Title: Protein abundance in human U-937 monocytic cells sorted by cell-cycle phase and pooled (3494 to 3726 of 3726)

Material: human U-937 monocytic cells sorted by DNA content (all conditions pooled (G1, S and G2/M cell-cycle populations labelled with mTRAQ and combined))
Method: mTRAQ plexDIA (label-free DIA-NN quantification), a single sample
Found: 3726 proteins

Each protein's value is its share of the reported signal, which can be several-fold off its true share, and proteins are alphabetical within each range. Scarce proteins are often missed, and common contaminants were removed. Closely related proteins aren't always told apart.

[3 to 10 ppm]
Gene	Protein name
ABHD11	sn-1-specific diacylglycerol lipase ABHD11
ABHD16A	Phosphatidylserine lipase ABHD16A
ACADSB	Short/branched chain specific acyl-CoA dehydrogenase, mitochondrial
ACYP2	Acylphosphatase-2
ADAM15	Disintegrin and metalloproteinase domain-containing protein 15
AGAP2	Arf-GAP with GTPase, ANK repeat and PH domain-containing protein 2
AGPAT5	1-acyl-sn-glycerol-3-phosphate acyltransferase epsilon
AMD1	S-adenosylmethionine decarboxylase proenzyme
ANAPC2	Anaphase-promoting complex subunit 2
ANAPC7	Anaphase-promoting complex subunit 7
ANKRD27	Ankyrin repeat domain-containing protein 27
ANKRD44	Serine/threonine-protein phosphatase 6 regulatory ankyrin repeat subunit B
AP1S1	AP-1 complex subunit sigma-1A
ARFGAP3	ADP-ribosylation factor GTPase-activating protein 3
ARFIP1	Arfaptin-1
ARMC8	Armadillo repeat-containing protein 8
ASNS	Asparagine synthetase [glutamine-hydrolyzing]
ATP2A3	Sarcoplasmic/endoplasmic reticulum calcium ATPase 3
ATP2B1	Plasma membrane calcium-transporting ATPase 1
ATP6V1D	V-type proton ATPase subunit D
AZU1	Azurocidin
B4GALT1	Beta-1,4-galactosyltransferase 1
BCAT1	Branched-chain-amino-acid aminotransferase, cytosolic
BCKDK	Branched-chain alpha-ketoacid dehydrogenase kinase
BLOC1S1	Biogenesis of lysosome-related organelles complex 1 subunit 1
BTAF1	TATA-binding protein-associated factor 172
CC2D1A	Coiled-coil and C2 domain-containing protein 1A
CCDC43	Coiled-coil domain-containing protein 43
CCDC91	Coiled-coil domain-containing protein 91
CCZ1B/CCZ1	Vacuolar fusion protein CCZ1 homolog B
CD151	CD151 antigen
CD70	CD70 antigen
CDC123	Translation initiation factor eIF2 assembly protein
CDC34	Ubiquitin-conjugating enzyme E2 R1
CDK13	Cyclin-dependent kinase 13
CDK5RAP1	Mitochondrial tRNA methylthiotransferase CDK5RAP1
CEBPB	CCAAT/enhancer-binding protein beta
CEBPE	CCAAT/enhancer-binding protein epsilon
CHAF1A	Chromatin assembly factor 1 subunit A
CHD1/CHD2	Chromodomain-helicase-DNA-binding protein 1
CHRAC1	Chromatin accessibility complex protein 1
CLEC11A	C-type lectin domain family 11 member A
CMTR1	Cap-specific mRNA (nucleoside-2'-O-)-methyltransferase 1
COG4	Conserved oligomeric Golgi complex subunit 4
COX7C	Cytochrome c oxidase subunit 7C, mitochondrial
CRNKL1	Crooked neck-like protein 1
CSNK1D	Casein kinase I isoform delta
CTDP1	RNA polymerase II subunit A C-terminal domain phosphatase
CUL5	Cullin-5
CYB5A	Cytochrome b5
DAXX	Death domain-associated protein 6
DMAC2	Distal membrane-arm assembly complex protein 2
DNAJC1	DnaJ homolog subfamily C member 1
DPH2	2-(3-amino-3-carboxypropyl)histidine synthase subunit 2
DPM3	Dolichol-phosphate mannosyltransferase subunit 3
EEF1E1	Eukaryotic translation elongation factor 1 epsilon-1
EMC2	ER membrane protein complex subunit 2
ERICH1	Glutamate-rich protein 1
EXOC2	Exocyst complex component 2
FAF2	FAS-associated factor 2
FBXO7	F-box only protein 7
FDXR	NADPH:adrenodoxin oxidoreductase, mitochondrial
FYCO1	FYVE and coiled-coil domain-containing protein 1
GATD1	Glutamine amidotransferase-like class 1 domain-containing protein 1
GEMIN6	Gem-associated protein 6
GMIP	GEM-interacting protein
GNAS	Guanine nucleotide-binding protein G(s) subunit alpha isoforms short
GOLGA7	Golgin subfamily A member 7
GRB10	Growth factor receptor-bound protein 10
GSN	Gelsolin
GTF2E1	General transcription factor IIE subunit 1
GTPBP3	5-taurinomethyluridine-[tRNA] synthase subunit GTPB3, mitochondrial
HEBP1	Heme-binding protein 1
HECTD1	E3 ubiquitin-protein ligase HECTD1
HM13	Signal peptide peptidase
HOOK3	Protein Hook homolog 3
HSBP1	Heat shock factor-binding protein 1
HSF1	Heat shock factor protein 1
HSP90AA4P	Putative heat shock protein HSP 90-alpha A4
HTATSF1	17S U2 SnRNP complex component HTATSF1
IMP4	U3 small nucleolar ribonucleoprotein protein IMP4
INPP4A	Inositol polyphosphate-4-phosphatase type I A
ITCH	E3 ubiquitin-protein ligase Itchy homolog
JAGN1	Protein jagunal homolog 1
JAK3	Tyrosine-protein kinase JAK3
JUNB	Transcription factor JunB
KCMF1	E3 ubiquitin-protein ligase KCMF1
KIF14	Kinesin-like protein KIF14
KIF16B	Kinesin-like protein KIF16B
KIF18B	Kinesin-like protein KIF18B
KIFBP	KIF-binding protein
LCMT1	Leucine carboxyl methyltransferase 1
LPCAT1	Lysophosphatidylcholine acyltransferase 1
LPP	Lipoma-preferred partner
LRCH4	Leucine-rich repeat and calponin homology domain-containing protein 4
LRRC70	Leucine-rich repeat-containing protein 70
MAPK3	Mitogen-activated protein kinase 3
MBOAT7	Membrane-bound acylglycerophosphatidylinositol O-acyltransferase MBOAT7
MBP	Myelin basic protein
MED15	Mediator of RNA polymerase II transcription subunit 15
MED8	Mediator of RNA polymerase II transcription subunit 8
METTL13	eEF1A lysine and N-terminal methyltransferase
MIDEAS	Mitotic deacetylase-associated SANT domain protein
MINPP1	Multiple inositol polyphosphate phosphatase 1
MITD1	MIT domain-containing protein 1
MLKL	Mixed lineage kinase domain-like protein
MORF4L1	Mortality factor 4-like protein 1
MPP7	MAGUK p55 subfamily member 7
MRC2	C-type mannose receptor 2
MRPL19	Large ribosomal subunit protein bL19m
MRPL53	Large ribosomal subunit protein mL53
MRPS14	Small ribosomal subunit protein uS14m
MRPS16	Small ribosomal subunit protein bS16m
MRPS25	Small ribosomal subunit protein mS25
MRPS28	Small ribosomal subunit protein bS1m
MTMR14	Phosphatidylinositol-3,5-bisphosphate 3-phosphatase MTMR14
MVK	Mevalonate kinase
MYADM	Myeloid-associated differentiation marker
NAAA	N-acylethanolamine-hydrolyzing acid amidase
NADSYN1	Glutamine-dependent NAD(+) synthetase
NCF1B/NCF1C/NCF1	Putative neutrophil cytosol factor 1B
NCKIPSD	NCK-interacting protein with SH3 domain
NDC80	Kinetochore protein NDC80 homolog
NDUFAF3	NADH dehydrogenase [ubiquinone] 1 alpha subcomplex assembly factor 3
NDUFAF7	Protein arginine methyltransferase NDUFAF7, mitochondrial
NDUFB4	NADH dehydrogenase [ubiquinone] 1 beta subcomplex subunit 4
NDUFB8	NADH dehydrogenase [ubiquinone] 1 beta subcomplex subunit 8, mitochondrial
NEDD4L	E3 ubiquitin-protein ligase NEDD4-like
NOL8	Nucleolar protein 8
NT5DC3	5'-nucleotidase domain-containing protein 3
NUP85	Nuclear pore complex protein Nup85
OBI1	ORC ubiquitin ligase 1
PANK2	Pantothenate kinase 2, mitochondrial
PANK4	4'-phosphopantetheine phosphatase
PDHX	Pyruvate dehydrogenase protein X component, mitochondrial
PDK3	[Pyruvate dehydrogenase (acetyl-transferring)] kinase isozyme 3, mitochondrial
PDXP	Chronophin
PHAX	Phosphorylated adapter RNA export protein
PHF6	PHD finger protein 6
PIGT	GPI-anchor transamidase component PIGT
PIP4K2C	Phosphatidylinositol 5-phosphate 4-kinase type-2 gamma
PKP3	Plakophilin-3
POLR2M	DNA-directed RNA polymerase II subunit GRINL1A
PPCS	Phosphopantothenate--cysteine ligase
PPP1R21	Protein phosphatase 1 regulatory subunit 21
PSMB10	Proteasome subunit beta type-10
PSMG4	Proteasome assembly chaperone 4
PTGS1	Prostaglandin G/H synthase 1
QSOX2	Sulfhydryl oxidase 2
RAB18	Ras-related protein Rab-18
RAB4A	Ras-related protein Rab-4A
RABEP2	Rab GTPase-binding effector protein 2
RABGEF1	Rab5 GDP/GTP exchange factor
RAD18	E3 ubiquitin-protein ligase RAD18
RAD51	DNA repair protein RAD51 homolog 1
RBM33	RNA-binding protein 33
RBM34	RNA-binding protein 34
RBM38	RNA-binding protein 38
RBM45	RNA-binding protein 45
RDH13	Retinol dehydrogenase 13
REL	Proto-oncogene c-Rel
RIN3	Ras and Rab interactor 3
RNF114	E3 ubiquitin-protein ligase RNF114
RTN3	Reticulon-3
SAP130	Histone deacetylase complex subunit SAP130
SEMA4G	Semaphorin-4G
SETD1A	Histone-lysine N-methyltransferase SETD1A
SLC2A3/SLC2A14	Solute carrier family 2, facilitated glucose transporter member 3
SLC38A5	Sodium-coupled neutral amino acid transporter 5
SLC4A7	Sodium bicarbonate cotransporter 3
SLC7A1	High affinity cationic amino acid transporter 1
SMIM20	Small integral membrane protein 20
SMYD3	Histone-lysine N-methyltransferase SMYD3
SNX17	Sorting nexin-17
SNX27	Sorting nexin-27
SORBS3	Vinexin
SORL1	Sortilin-related receptor
SPATS2L	SPATS2-like protein
SPINDOC	Spindlin interactor and repressor of chromatin-binding protein
SPNS1	Protein spinster homolog 1
TAF1/TAF1L	Transcription initiation factor TFIID subunit 1
TGFB1	Transforming growth factor beta-1 proprotein
THEM6	Protein THEM6
TMED7	Transmembrane emp24 domain-containing protein 7
TNFAIP2	Tumor necrosis factor alpha-induced protein 2
TRIM21	E3 ubiquitin-protein ligase TRIM21
TSEN34	tRNA-splicing endonuclease subunit Sen34
TSR2	Pre-rRNA-processing protein TSR2 homolog
TTC27	Tetratricopeptide repeat protein 27
TWF1	Twinfilin-1
UBE2R2	Ubiquitin-conjugating enzyme E2 R2
UTP20	Small subunit processome component 20 homolog
VPS41	Vacuolar protein sorting-associated protein 41 homolog
VRK3	Serine/threonine-protein kinase VRK3
WDR70	WD repeat-containing protein 70
WDR73	Integrator complex assembly factor WDR73
WNK1	Serine/threonine-protein kinase WNK1
XAB2	Pre-mRNA-splicing factor SYF1
YEATS4	YEATS domain-containing protein 4
YRDC	Threonylcarbamoyl-AMP synthase
ZCCHC17	Zinc finger CCHC domain-containing protein 17

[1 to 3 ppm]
Gene	Name
ACAP2	Arf-GAP with coiled-coil, ANK repeat and PH domain-containing protein 2
BLMH	Bleomycin hydrolase
C9orf40	Uncharacterized protein C9orf40
CHKA	Choline kinase alpha
COG7	Conserved oligomeric Golgi complex subunit 7
CTNNA1	Catenin alpha-1
CUX1	Homeobox protein cut-like 1
CYBRD1	Plasma membrane ascorbate-dependent reductase CYBRD1
ENG	Endoglin
FAM162A	Protein FAM162A
GALT	Galactose-1-phosphate uridylyltransferase
GEMIN4	Gem-associated protein 4
GHDC	GH3 domain-containing protein
IL2RG	Cytokine receptor common subunit gamma
LDAH	Lipid droplet-associated hydrolase
MCCC1	Methylcrotonoyl-CoA carboxylase subunit alpha, mitochondrial
MRPL58	Large ribosomal subunit protein mL62
NBAS	NBAS subunit of NRZ tethering complex
NQO2	Ribosyldihydronicotinamide dehydrogenase [quinone]
OAS3	2'-5'-oligoadenylate synthase 3
POLR2H	DNA-directed RNA polymerases I, II, and III subunit RPABC3
PPOX	Protoporphyrinogen oxidase
PTRH2	Peptidyl-tRNA hydrolase 2, mitochondrial
RDH11	Retinol dehydrogenase 11
RSRC2	Arginine/serine-rich coiled-coil protein 2
SELPLG	P-selectin glycoprotein ligand 1
TEX2	Testis-expressed protein 2
TMEM160	Transmembrane protein 160
TTF2	Transcription termination factor 2
VAMP5	Vesicle-associated membrane protein 5
WDR26	WD repeat-containing protein 26
WDR37	WD repeat-containing protein 37